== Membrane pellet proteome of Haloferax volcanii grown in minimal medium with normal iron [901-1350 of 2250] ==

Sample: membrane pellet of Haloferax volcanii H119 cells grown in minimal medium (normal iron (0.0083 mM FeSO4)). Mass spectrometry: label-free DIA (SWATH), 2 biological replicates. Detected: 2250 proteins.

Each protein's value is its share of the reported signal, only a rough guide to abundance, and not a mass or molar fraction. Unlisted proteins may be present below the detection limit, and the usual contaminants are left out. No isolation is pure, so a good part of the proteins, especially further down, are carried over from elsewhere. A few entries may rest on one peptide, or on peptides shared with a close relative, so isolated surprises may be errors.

aglE (Glycosyltransferase AglE): 150 ppm; HVO_2340 (amine oxidase domain protein): 150 ppm; HVO_3008 (UPF0148 family protein): 150 ppm; HVO_0506 (ABC-type transport system ATP-binding/permease protein): 150 ppm; HVO_B0354 (Pentapeptide repeat domain protein): 150 ppm; HVO_2350 (YyaL family protein): 150 ppm; pdxA (probable D-threonate 4-phosphate dehydrogenase): 150 ppm; uppS1 (tritrans,polycis-undecaprenyl-diphosphate synthase (geranylgeranyl-diphosphate specific): 150 ppm; HVO_1307 (Uncharacterized protein): 150 ppm; HVO_2071 (probable secreted glycoprotein): 150 ppm; metB2 (cystathionine synthase/lyase (cystathionine gamma-synthase, cystathionine gamma-lyase, cystathionine beta-lyase): 150 ppm; HVO_0397 (homolog to glycine cleavage system protein T): 150 ppm; HVO_2930 (GNAT family acetyltransferase): 150 ppm.
fib (fibrillarin-like rRNA/tRNA 2'-O-methyltransferase): 150 ppm; HVO_1792 (Lrp/AsnC family transcription regulator): 150 ppm; HVO_0756 (DHH/RecJ family phosphoesterase): 150 ppm; trm56 (tRNA (cytidine(56)-2'-O)-methyltransferase)): 150 ppm; tif1A1 (translation initiation factor aIF-1A): 150 ppm; agl13 (Probable low-salt glycan biosynthesis epimerase Agl13): 150 ppm; oadhA4 (probable branched-chain amino acid dehydrogenase E1 component alpha subunit): 140 ppm; moaA (GTP 3',8-cyclase): 140 ppm; HVO_0702 (DUF2298 family protein): 140 ppm; xacD (D-xylonate dehydratase): 140 ppm; HVO_0676 (DUF2078 family protein): 140 ppm; HVO_2708 (YfiH family protein): 140 ppm; HVO_2091 (pyridoxal phosphate-dependent aminotransferase): 140 ppm.
cdc48c (AAA-type ATPase (CDC48 subfamily): 140 ppm; xacF (Alpha-ketoglutarate semialdehyde dehydrogenase): 140 ppm; HVO_A0268 (class II aldolase (homolog to L-fuculose-phosphate aldolase)): 140 ppm; glpQ2 (glycerophosphodiester phosphodiesterase): 140 ppm; trpS1 (tryptophan--tRNA ligase): 140 ppm; HVO_0387 (Uncharacterized protein): 140 ppm; endA (tRNA-splicing endonuclease): 140 ppm; aglD (Glycosyltransferase AglD): 140 ppm; grx4 (glutaredoxin): 140 ppm; ahbB (siroheme decarboxylase AhbB): 140 ppm; HVO_0154 (Lipoprotein): 140 ppm; argE (probable): 140 ppm; HVO_B0273 (sensor box histidine kinase): 140 ppm.
HVO_0571 (Glyoxalase domain protein): 140 ppm; aglJ (Glycosyltransferase AglJ): 140 ppm; dppF12 (ABC-type transport system ATP-binding protein (probable substrate dipeptide/oligopeptide): 140 ppm; cbiH1 (cobalt-factor-III C17-methyltransferase): 140 ppm; HVO_2510 (GNAT family acetyltransferase): 140 ppm; copA (P-type transport ATPase (probable substrate copper/metal cation): 140 ppm; HVO_0027 (ferritin domain protein): 140 ppm; aldH1 (aldehyde dehydrogenase): 140 ppm; HVO_B0026 (probable oxidoreductase (short-chain dehydrogenase family)): 140 ppm; dph5 (diphthine synthase): 140 ppm; trxA4 (thioredoxin): 140 ppm; HVO_2421 (cro/C1 family transcription regulator): 140 ppm; HVO_B0114 (IclR family transcription regulator): 140 ppm.
rpa2 (replication protein A): 140 ppm; ybaK (YbaK domain protein): 140 ppm; tdk (thymidine kinase): 140 ppm; HVO_1985 (ABC-type transport system ATP-binding protein): 140 ppm; prkA2 (probable PrkA-type serine/threonine protein kinase): 140 ppm; HVO_2565 (DUF171 family protein): 140 ppm; HVO_B0085 (glycoside hydrolase domain protein): 140 ppm; HVO_2872 (Transcriptional initiation protein Tat): 140 ppm; hts (thymidylate synthase): 140 ppm; HVO_1381 (probable methyltransferase): 140 ppm; rfcB (replication factor C large subunit): 140 ppm; HVO_1715 (probable S-adenosylmethionine-dependent methyltransferase): 140 ppm; HVO_B0025 (oxidoreductase (homolog to zinc-containing alcohol dehydrogenase)): 140 ppm.
HVO_1745 (Uncharacterized protein): 130 ppm; HVO_2018 (Uncharacterized protein): 130 ppm; purK (5-(carboxyamino)imidazole ribonucleotide synthase): 130 ppm; dph6 (diphthine--ammonia ligase): 130 ppm; HVO_A0618 (flavin-dependent pyridine nucleotide oxidoreductase (homolog to coenzyme A disulfide reductase)): 130 ppm; HVO_1105 (MiaB-like tRNA modifying enzyme): 130 ppm; ftsY (Signal recognition particle receptor FtsY): 130 ppm; HVO_B0216 (UPF0261 family protein): 130 ppm; HVO_0867 (HD family hydrolase): 130 ppm; rnhA1 (ribonuclease H, type 1): 130 ppm; dppB4 (ABC-type transport system permease protein (probable substrate dipeptide/oligopeptide): 130 ppm; HVO_C0069 (GFO family oxidoreductase): 130 ppm; metXA (Homoserine O-acetyltransferase): 130 ppm.
pchA1 (ion channel pore / TrkA domain protein): 130 ppm; gcvP2 (glycine cleavage system protein P beta subunit): 130 ppm; HVO_2107 (UPF0047 family protein): 130 ppm; HVO_0624 (Zinc ribbon domain-containing protein): 130 ppm; dppC4 (ABC-type transport system permease protein (probable substrate dipeptide/oligopeptide): 130 ppm; HVO_0775 (amidohydrolase domain protein): 130 ppm; aglI (Glycosyltransferase AglI): 130 ppm; HVO_1309 (peptidase M24 family protein (homolog to Xaa-Pro dipeptidase)): 130 ppm; rnp3 (ribonuclease P protein component 3): 130 ppm; HVO_2256 (DUF262 family protein): 130 ppm; HVO_2671 (pyridoxal phosphate-dependent aminotransferase): 130 ppm; moxR1 (AAA-type ATPase (MoxR subfamily): 130 ppm; HVO_2298 (GTP cyclohydrolase 1 domain protein): 130 ppm.
thiQ (ABC-type transport system ATP-binding protein (probable substrate thiamine): 130 ppm; HVO_1475 (probable rRNA methyltransferase): 130 ppm; sga1 (probable glucoamylase): 130 ppm; panB2 (3-methyl-2-oxobutanoate hydroxymethyltransferase): 130 ppm; nop5 (rRNA/tRNA 2'-O-methyltransferase complex protein Nop5): 130 ppm; qor2 (NADPH:quinone reductase): 130 ppm; nac (nascent polypeptide-associated complex protein): 130 ppm; HVO_0884 (probable oxidoreductase (aldo-keto reductase family protein)): 130 ppm; argH (argininosuccinate lyase): 130 ppm; samp1 (Small archaeal modifier protein 1): 130 ppm; trxA2 (thioredoxin): 130 ppm; HVO_0069 (AlkP-core domain protein): 130 ppm; HVO_A0620 (Lipoprotein): 130 ppm.
HVO_1442 (ABC-type transport system permease protein): 130 ppm; HVO_B0117 (Uncharacterized protein): 130 ppm; nadM (nicotinamide-nucleotide adenylyltransferase): 130 ppm; arfA (GTP cyclohydrolase 3): 130 ppm; cbiC (cobalt-precorrin-8 methylmutase): 130 ppm; rtcB (tRNA-splicing ligase RtcB): 130 ppm; HVO_1559 (HTH/CBS domain protein): 130 ppm; HVO_1685 (Alpha/beta hydrolase fold protein): 130 ppm; HVO_0193 (Uncharacterized protein): 130 ppm; HVO_1611 (Uncharacterized protein): 130 ppm; parA1 (ParA domain protein): 130 ppm; atpF (A-type ATP synthase subunit F): 120 ppm; adh2 (alcohol dehydrogenase (NADP): 120 ppm.
dppA15 (ABC-type transport system periplasmic substrate-binding protein (probable substrate dipeptide/oligopeptide): 120 ppm; rpoE1 (DNA-directed RNA polymerase subunit E): 120 ppm; agl9 (Low-salt glycan biosynthesis hexosyltransferase Agl9): 120 ppm; suhB3 (probable inositol-1(or 4)-monophosphatase / fructose-1,6-bisphosphatase, archaeal-type): 120 ppm; HVO_B0154 (receiver/sensor box histidine kinase): 120 ppm; HVO_2016 (Cell division protein A N-terminal domain-containing protein): 120 ppm; hdrA (Dihydrofolate reductase HdrA): 120 ppm; acd2 (acyl-CoA dehydrogenase): 120 ppm; gldA (glycerol-1-phosphate dehydrogenase (NAD(P): 120 ppm; HVO_0757 (probable oxidoreductase (aldo-keto reductase family protein)): 120 ppm; soxA2 (sarcosine oxidase): 120 ppm; HVO_2482 (HD family hydrolase): 120 ppm; acaB2 (acetyl-CoA C-acetyltransferase catalytic subunit): 120 ppm.
HVO_0057 (Uncharacterized protein): 120 ppm; dppDF7 (ABC-type transport system ATP-binding protein (probable substrate dipeptide/oligopeptide): 120 ppm; HVO_1271 (receiver box response regulator): 120 ppm; HVO_1023 (Uncharacterized protein): 120 ppm; pyrD (dihydroorotate dehydrogenase (quinone): 120 ppm; HVO_0212 (glyoxalase domain protein): 120 ppm; HVO_A0160 (sensor box histidine kinase): 120 ppm; cmk (cytidylate kinase): 120 ppm; HVO_B0358 (Uncharacterized protein): 120 ppm; HVO_2423 (GNAT family acetyltransferase): 120 ppm; tfb1 (transcription initiation factor TFB): 120 ppm; HVO_2629 (HTR-like protein): 120 ppm; HVO_0545 (HTH domain protein): 120 ppm.
aspC2 (pyridoxal phosphate-dependent aminotransferase): 120 ppm; aglF (UTP--glucose-1-phosphate uridylyltransferase AglF): 120 ppm; HVO_1368 (beta-lactamase domain protein): 120 ppm; HVO_B0153 (CapB domain protein): 120 ppm; ferA2 (ferredoxin (2Fe-2S): 120 ppm; cna (tRNA/rRNA cytosine-C5-methylase): 120 ppm; HVO_0469 (AstE domain protein): 120 ppm; HVO_0951 (Uncharacterized protein): 120 ppm; cofD (2-phospho-L-lactate transferase): 120 ppm; ansA (asparaginase family protein): 120 ppm; cysE (serine O-acetyltransferase): 120 ppm; HVO_2418 (probable secreted glycoprotein): 120 ppm; HVO_2860 (DUF181 family protein): 120 ppm.
HVO_0868 (GalE family epimerase/dehydratase): 120 ppm; pheS (phenylalanine--tRNA ligase alpha subunit): 120 ppm; HVO_0248 (transport protein (probable substrate phosphate/sulfate)): 120 ppm; gptA2 (probable phosphoribosyltransferase): 120 ppm; mc1B (nonhistone chromosomal protein): 120 ppm; hutU (urocanate hydratase): 120 ppm; znuA2 (ABC-type transport system periplasmic substrate-binding protein (probable substrate zinc): 120 ppm; HVO_0188 (START domain protein): 120 ppm; cbf5 (tRNA/rRNA pseudouridine synthase Cbf5): 120 ppm; HVO_1177 (ADP-ribose pyrophosphatase): 120 ppm; HVO_1567 (metal-dependent hydrolase domain protein): 110 ppm; udg4 (uracil-DNA glycosylase superfamily protein): 110 ppm; ala (alanine dehydrogenase): 110 ppm.
HVO_0408 (PrsW family protein): 110 ppm; HVO_0127 (UPF0201 family protein): 110 ppm; HVO_A0086 (UspA domain protein): 110 ppm; HVO_B0148 (HTH-10 family transcription regulator): 110 ppm; HVO_2753 (Zinc finger protein HVO_2753): 110 ppm; HVO_2637 (Uncharacterized protein): 110 ppm; cysK1 (cysteine synthase): 110 ppm; HVO_0487 (FMN-binding domain protein): 110 ppm; tsgB1 (ABC-type transport system permease protein (probable substrate sugar): 110 ppm; HVO_1625 (Uncharacterized protein): 110 ppm; HVO_0096 (arNOG08307 family NADH-binding domain protein): 110 ppm; HVO_1492 (Uncharacterized protein): 110 ppm; HVO_1853 (UspA domain protein): 110 ppm.
HVO_0820 (Gdt1 family protein): 110 ppm; HVO_2537 (Uncharacterized protein): 110 ppm; rfcC (replication factor C small subunit): 110 ppm; serA2 (probable D-2-hydroxyacid dehydrogenase): 110 ppm; HVO_2002 (ArsR family transcription regulator): 110 ppm; HVO_B0151 (NikR family transcription regulator): 110 ppm; HVO_0491 (FMN-binding domain protein): 110 ppm; birA (HTH domain protein / biotin--[acetyl-CoA-carboxylase] ligase): 110 ppm; thiB (ABC-type transport system periplasmic substrate-binding protein (probable substrate thiamine): 110 ppm; folCP (Probable bifunctional folylpolyglutamate synthase/dihydropteroate synthase): 110 ppm; nosD (ABC-type transport system periplasmic substrate-binding protein (probable substrate copper): 110 ppm; HVO_1972 (GNAT family acetyltransferase): 110 ppm; HVO_1457 (glycoside hydrolase domain protein): 110 ppm.
moeA1 (molybdopterin molybdenumtransferase): 110 ppm; acs6 (acyl-CoA synthetase): 110 ppm; cas5 (CRISPR-associated protein Cas5): 110 ppm; ssuC (ABC-type transport system permease protein (probable substrate nitrate/sulfonate/bicarbonate): 110 ppm; HVO_1238 (probable oxidoreductase (aldo-keto reductase family protein)): 110 ppm; dapB (4-hydroxy-tetrahydrodipicolinate reductase): 110 ppm; HVO_0933 (P-type transport ATPase (probable substrate calcium/metal cation)): 110 ppm; HVO_A0499 (Uncharacterized protein): 110 ppm; pepQ1 (probable Xaa-Pro dipeptidase): 110 ppm; HVO_0645 (DUF192 family protein): 110 ppm; ppiA (CYPL-type peptidylprolyl isomerase): 110 ppm; pyrF (orotidine-5'-phosphate decarboxylase): 110 ppm; uraA3 (xanthine/uracil permease family transport protein): 110 ppm.
HVO_1783 (DUF7119 domain-containing protein): 110 ppm; hstA (archaeal histone): 110 ppm; HVO_1407 (HTH domain protein): 110 ppm; prkA1 (probable PrkA-type serine/threonine protein kinase): 110 ppm; HVO_1693 (DUF162 family protein): 110 ppm; HVO_2481 (HD family hydrolase): 110 ppm; HVO_2343 (Uncharacterized protein): 110 ppm; moeA2 (molybdopterin molybdenumtransferase): 110 ppm; tbp1 (TATA-box-binding protein 1): 110 ppm; HVO_A0012 (Uncharacterized protein): 110 ppm; HVO_2468 (probable oxidoreductase (short-chain dehydrogenase family)): 110 ppm; HVO_0577 (DUF2082 family protein): 110 ppm; HVO_2870 (AI-2E family transport protein): 110 ppm.
minD4 (MinD/ParA domain protein): 110 ppm; HVO_A0555 (DUF162 family protein): 100 ppm; HVO_1653 (Uncharacterized protein): 100 ppm; HVO_0703 (Uncharacterized protein): 100 ppm; pilA2 (pilin PilA): 100 ppm; HVO_1726 (HTH domain protein): 100 ppm; HVO_2932 (GTP-binding protein): 100 ppm; HVO_1360 (TrmB family transcription regulator): 100 ppm; HVO_2359 (Uncharacterized protein): 100 ppm; rosR (PadR family transcription regulator RosR): 100 ppm; HVO_2349 (TrmB family transcription regulator): 100 ppm; HVO_1491 (HAD superfamily hydrolase): 100 ppm; HVO_A0362 (PQQ repeat protein): 100 ppm.
HVO_1419 (HTH-10 family transcription regulator): 100 ppm; HVO_2435 (peptidase M24 family protein): 100 ppm; HVO_B0052 (PQQ repeat protein): 100 ppm; acd1 (glutaryl-CoA dehydrogenase): 100 ppm; HVO_B0132 (PQQ repeat protein): 100 ppm; lpl (lipoate--protein ligase domain protein): 100 ppm; HVO_2507 (Lrp/AsnC family transcription regulator): 100 ppm; HVO_A0048 (Amphi-Trp domain-containing protein): 100 ppm; rps10b (30S ribosomal protein S10b): 100 ppm; HVO_A0307 (Lrp/AsnC family transcription regulator): 100 ppm; boa6 (HTH-10 family transcription regulator): 100 ppm; HVO_0190 (LarE family protein): 100 ppm; HVO_1742 (Plasmid pRiA4b Orf3-like domain-containing protein): 100 ppm.
aroE (shikimate dehydrogenase (nonfunctional): 100 ppm; HVO_2590 (probable oxidoreductase (short-chain dehydrogenase family)): 100 ppm; HVO_B0143 (receiver/sensor box histidine kinase): 100 ppm; HVO_1311 (probable oxidoreductase (short-chain dehydrogenase family)): 100 ppm; HVO_0865 (FkbM family methyltransferase): 100 ppm; HVO_2651 (Tat pathway signal protein): 100 ppm; azf (NAD-dependent glucose-6-phosphate dehydrogenase): 100 ppm; grpE (DnaJ/DnaK ATPase stimulator GrpE): 100 ppm; mscS3 (mechanosensitive channel protein MscS): 100 ppm; HVO_A0550 (receiver/sensor box histidine kinase): 100 ppm; HVO_1551 (DUF151 family protein): 100 ppm; serB (phosphoserine phosphatase): 100 ppm; ribE (riboflavin synthase): 100 ppm.
samp3 (Small archaeal modifier protein 3): 100 ppm; malE (ABC-type transport system periplasmic substrate-binding protein (probable substrate maltose): 99 ppm; livG3 (ABC-type transport system ATP-binding protein (probable substrate branched-chain amino acids): 99 ppm; HVO_1432 (homolog to virus structural protein HRPV1-VP3): 99 ppm; HVO_1389 (probable S-adenosylmethionine-dependent methyltransferase): 99 ppm; HVO_2498 (DUF7975 domain-containing protein): 98 ppm; HVO_2115 (probable oxidoreductase (aldo-keto reductase family protein)): 98 ppm; HVO_0948 (UspA domain protein): 98 ppm; HVO_A0503 (amidohydrolase domain protein): 98 ppm; cbiG (cobalt-precorrin-5A hydrolase): 98 ppm; HVO_B0183 (probable amino acid racemase (homolog to homoserine racemase)): 98 ppm; HVO_B0144 (ABC-type transport system periplasmic substrate-binding protein): 98 ppm; HVO_2449 (DUF1684 family protein): 98 ppm.
HVO_2333 (Aspartate kinase): 97 ppm; HVO_B0072 (HTH-10 family transcription regulator): 97 ppm; HVO_2793 (Glycosyltransferase domain protein): 97 ppm; dppF11 (ABC-type transport system ATP-binding protein (probable substrate dipeptide/oligopeptide): 97 ppm; mutS1b (DNA mismatch repair protein MutS): 96 ppm; HVO_B0324 (DUF362 domain-containing protein): 96 ppm; radB (DNA repair and recombination protein RadB): 96 ppm; HVO_1441 (ABC-type transport system permease protein): 96 ppm; HVO_0300 (Radical SAM domain protein): 96 ppm; HVO_1294 (GMC family oxidoreductase): 96 ppm; folP2 (dihydropteroate synthase): 96 ppm; HVO_0966 (Ribose 1,5-bisphosphate isomerase): 96 ppm; orc6 (Orc1-type DNA replication protein): 96 ppm.
HVO_0019 (probable S-adenosylmethionine-dependent methyltransferase (homolog to 24-sterol C-methyltransferase)): 96 ppm; acaB1 (acetyl-CoA C-acetyltransferase): 95 ppm; hisC (Histidinol-phosphate aminotransferase): 95 ppm; HVO_2356 (GNAT family acetyltransferase): 95 ppm; arsA1 (ArsA family ATPase): 95 ppm; HVO_A0523 (UPF0219 family protein): 95 ppm; HVO_1825 (Uncharacterized protein): 95 ppm; HVO_2970 (TrmB family transcription regulator): 95 ppm; dnaG (DNA primase DnaG): 95 ppm; HVO_1553 (glycerate 2-kinase): 95 ppm; HVO_A0571 (isochorismatase family protein): 95 ppm; fadA3 (enoyl-CoA hydratase): 94 ppm; HVO_1741 (C2H2-type domain-containing protein): 94 ppm.
menF (isochorismate synthase): 94 ppm; tsgD12 (ABC-type transport system ATP-binding protein (probable substrate sugar): 94 ppm; HVO_1007 (homolog to quinoprotein glucose dehydrogenase): 94 ppm; oadhB3 (2-oxoacid dehydrogenase E1 component beta subunit): 94 ppm; nadB (L-aspartate oxidase): 94 ppm; pyrI (aspartate carbamoyltransferase regulatory subunit): 94 ppm; HVO_A0320 (DUF7847 domain-containing protein): 94 ppm; HVO_0824 (probable glycosyltransferase, type 1): 94 ppm; HVO_A0485 (pyridoxal phosphate-dependent aminotransferase): 93 ppm; HVO_1437 (Recombinase RecA): 93 ppm; HVO_1875 (O-acetyltransferase (homolog to galactoside O-acetyltransferase)): 93 ppm; HVO_0715 (sodium/calcium antiporter): 93 ppm; acd4 (acyl-CoA dehydrogenase): 93 ppm.
HVO_2710 (homolog to archaease): 93 ppm; mscS8 (mechanosensitive channel protein MscS): 93 ppm; HVO_1493 (Uncharacterized protein): 93 ppm; HVO_A0547 (DUF1028 family protein): 93 ppm; HVO_0827 (MTH865 family protein): 93 ppm; drg (GTP-binding protein Drg): 92 ppm; acaB3 (acetyl-CoA C-acyltransferase): 92 ppm; xacR (HTH-type transcriptional regulator XacR): 92 ppm; HVO_1004 (Uncharacterized protein): 92 ppm; HVO_0941 (DsbD-TM domain protein): 92 ppm; rpoN (DNA-directed RNA polymerase subunit N): 92 ppm; HVO_B0110 (oxidoreductase (homolog to zinc-containing alcohol dehydrogenase)): 92 ppm; HVO_1746 (DUF2800 family protein): 92 ppm.
HVO_A0342 (IclR family transcription regulator): 92 ppm; hef (ATP-dependent RNA helicase/nuclease Hef): 92 ppm; glpR (HTH-type transcriptional regulator GlpR): 91 ppm; HVO_0937 (FMN-binding domain protein): 91 ppm; acs9 (acyl-CoA synthetase): 91 ppm; HVO_1431 (homolog to virus structural protein HRPV1-VP4): 91 ppm; suhB1 (probable inositol-1(or 4)-monophosphatase / fructose-1,6-bisphosphatase, archaeal-type): 91 ppm; HVO_2812 (AstE domain protein): 91 ppm; ubaA (SAMP-activating enzyme E1): 91 ppm; hutH (histidine ammonia-lyase): 91 ppm; uraA1 (xanthine/uracil permease family transport protein): 91 ppm; HVO_2387 (probable secreted glycoprotein): 91 ppm; HVO_1667 (TrmB family transcription regulator): 91 ppm.
trxA7 (thioredoxin): 91 ppm; HVO_C0028 (Uncharacterized protein): 91 ppm; rpoP (DNA-directed RNA polymerase subunit P): 91 ppm; nusA (transcription elongation factor NusA): 91 ppm; HVO_2230 (HAD superfamily hydrolase): 91 ppm; HVO_0840 (DUF7315 domain-containing protein): 91 ppm; HVO_2605 (MiaB-like tRNA modifying enzyme): 90 ppm; HVO_0705 (GtrA family protein): 90 ppm; surE2 (5'-nucleotidase SurE): 90 ppm; qor4 (NADPH:quinone reductase): 90 ppm; serA1 (probable D-2-hydroxyacid dehydrogenase): 90 ppm; malQ (4-alpha-glucanotransferase): 90 ppm; orc4 (Orc1-type DNA replication protein): 90 ppm.
HVO_0990 (DHH/RecJ family phosphoesterase): 90 ppm; nosL2 (NosL family protein): 90 ppm; HVO_2850 (Uncharacterized protein): 89 ppm; cobA (cob(I)alamin adenosyltransferase): 89 ppm; HVO_2102 (phosphotransferase system component IIA): 88 ppm; HVO_A0629 (sensor box histidine kinase): 88 ppm; adk2 (probable adenylate kinase): 88 ppm; HVO_0655 (GalE family epimerase/dehydratase): 88 ppm; livG6 (ABC-type transport system ATP-binding protein (probable substrate branched-chain amino acids): 88 ppm; acs5 (acyl-CoA synthetase): 88 ppm; HVO_A0498 (Uncharacterized protein): 88 ppm; HVO_0863 (SirR/DtxR family transcription regulator): 88 ppm; HVO_0609 (beta-lactamase domain protein): 88 ppm.
kdgA3 (2-dehydro-3-deoxy-phosphogluconate aldolase, bacterial-type): 87 ppm; HVO_1743 (SWIM zinc finger domain protein): 87 ppm; HVO_1438 (YneT family protein): 87 ppm; mmcA2 (methylmalonyl-CoA mutase subunit A): 87 ppm; iucB (probable N4-hydroxy-1-aminopropane O-acetyltransferase): 86 ppm; etfB1 (electron transfer flavoprotein beta subunit): 86 ppm; HVO_2366 (UspA domain protein): 86 ppm; HVO_0621 (sensor box histidine kinase): 86 ppm; HVO_1010 (DUF457 family protein): 86 ppm; tgtA (tRNA-guanine(15) transglycosylase): 86 ppm; HVO_0697 (PAC2 family protein): 86 ppm; HVO_2709 (GNAT family acetyltransferase): 86 ppm; tsgA2 (ABC-type transport system periplasmic substrate-binding protein (probable substrate sugar): 86 ppm.
sirR (SirR/DtxR family transcription regulator SirR): 85 ppm; hel308a (ATP-dependent DNA helicase Hel308a): 85 ppm; HVO_2996 (transport protein (probable substrate phosphate/sulfate)): 85 ppm; HVO_0913 (MATE efflux family protein): 85 ppm; HVO_1954 (GNAT family acetyltransferase): 85 ppm; chlID (ATP-dependent cobaltochelatase subunit ChlID): 84 ppm; pstA1 (ABC-type transport system permease protein (probable substrate phosphate): 84 ppm; HVO_2347 (DUF7124 domain-containing protein): 84 ppm; HVO_2412 (Lrp/AsnC family transcription regulator): 84 ppm; dppD12 (ABC-type transport system ATP-binding protein (probable substrate dipeptide/oligopeptide): 84 ppm; HVO_2763 (homolog to ribonuclease Z): 84 ppm; htpX2 (HtpX-like protease): 84 ppm; grx1 (glutaredoxin): 84 ppm.
HVO_2663 (probable oxidoreductase (aldo-keto reductase family protein)): 84 ppm; HVO_0181 (Uncharacterized protein): 84 ppm; HVO_B0053 (DUF3209 family protein): 83 ppm; HVO_0755 (homolog to NAD-dependent epimerase/dehydratase): 83 ppm; kae1 (KEOPS complex subunit Kae1/Bud32): 83 ppm; HVO_B0066 (Lrp/AsnC family transcription regulator): 83 ppm; mtfK3 (FKBP-type peptidylprolyl isomerase): 83 ppm; graD3 (sugar nucleotidyltransferase): 83 ppm; HVO_B0131 (HTH domain protein): 83 ppm; HVO_1043 (DUF1684 family protein): 83 ppm; HVO_B0102 (glycoside hydrolase domain protein): 83 ppm; khk (Ketohexokinase): 82 ppm; cobT (probable nicotinate-nucleotide-dimethylbenzimidazole phosphoribosyltransferase): 82 ppm.
HVO_1656 (YyaL family protein): 82 ppm; HVO_1626 (metal-dependent hydrolase domain protein): 82 ppm; HVO_1856 (Alpha hydrolase): 82 ppm; HVO_1422 (XerC/D-like integrase): 82 ppm; orc15 (Orc1-type DNA replication protein): 82 ppm; topA (DNA topoisomerase 1): 82 ppm; purE2 (LarB family protein): 81 ppm; HVO_0873 (PgpA domain protein): 81 ppm; HVO_2286 (Lipoprotein): 81 ppm; rio1 (RIO-type serine/threonine-protein kinase Rio1): 81 ppm; HVO_1690 (DHH/RecJ family phosphoesterase): 81 ppm; ham1 (XTP/dITP diphosphatase): 81 ppm; HVO_B0070 (pyridoxal phosphate-dependent aminotransferase): 81 ppm.
HVO_2344 (HTH domain protein): 80 ppm; HVO_C0043 (DUF1998 domain-containing protein): 80 ppm; HVO_A0287 (homolog to mandelate racemase / homolog to muconate lactonizing enzyme): 80 ppm; HVO_1041 (beta-lactamase domain protein): 80 ppm; mntH1 (NRAMP family transport protein MntH (probable substrate manganese): 80 ppm; HVO_2094 (ABC-type transport system periplasmic substrate-binding protein): 79 ppm; trpC (Indole-3-glycerol phosphate synthase): 79 ppm; HVO_0500 (SRPBCC family protein): 79 ppm; HVO_A0181 (Lipoprotein): 79 ppm; HVO_1049 (PHP domain protein): 79 ppm; HVO_2985 (Uncharacterized protein): 79 ppm; HVO_0575 (homolog to NAD-dependent epimerase/dehydratase): 79 ppm; fdfT (squalene synthase): 79 ppm.
tsgC3 (ABC-type transport system permease protein (probable substrate sugar): 78 ppm; polB1 (DNA-directed DNA polymerase B (intein-containing): 78 ppm; HVO_2677 (GNAT family acetyltransferase): 78 ppm; HVO_1293 (LacC domain protein): 78 ppm; acd3 (acyl-CoA dehydrogenase): 78 ppm; psd (probable archaetidylserine decarboxylase): 78 ppm; HVO_C0051 (HTH domain protein): 78 ppm; nadC (nicotinate-nucleotide pyrophosphorylase (carboxylating): 78 ppm; HVO_0010 (MJ0936 family phosphodiesterase): 78 ppm; HVO_1268 (Uncharacterized protein): 78 ppm; HVO_2229 (flavin-containing amine-oxidoreductase): 78 ppm; sirA (uroporphyrin-III C-methyltransferase): 78 ppm; HVO_2213 (Uncharacterized protein): 77 ppm.
mpcT (transducer protein MpcT): 77 ppm; HVO_2933 (DUF8124 domain-containing protein): 77 ppm; HVO_B0300 (Uricase): 77 ppm; HVO_2718 (cro/C1 family transcription regulator): 77 ppm; HVO_1734 (Uncharacterized protein): 77 ppm; ksgA (ribosome biogenesis protein KsgA, 16S rRNA-methylating): 77 ppm; HVO_2073 (TrmB family transcription regulator): 77 ppm; grx3 (glutaredoxin): 76 ppm.